TCDM_06084 Ubiquitin-like domain-containing protein, Trypanosoma cruzi

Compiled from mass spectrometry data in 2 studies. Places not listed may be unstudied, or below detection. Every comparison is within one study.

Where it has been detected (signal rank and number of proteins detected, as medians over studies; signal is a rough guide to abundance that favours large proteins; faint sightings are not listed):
cultured cells (Trypanosoma cruzi with Rattus norvegicus) — no. 1300 of 3100 (1 study)
cultured cells — no. 1900 of 3400 (2 studies, 1800 to 1900)

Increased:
Trypanosoma cruzi Sylvio X10 metacyclic trypomastigotes purified from culture vs Trypanosoma cruzi Sylvio X10 epimastigotes from axenic culture | metacyclic trypomastigotes vs epimastigotes | 1.3× (n=4)
Trypanosoma cruzi Sylvio X10 amastigotes purified from infected H9-C2 cardiomyocyte cultures vs Trypanosoma cruzi Sylvio X10 epimastigotes from axenic culture | amastigotes vs epimastigotes | 1.5× (n=4)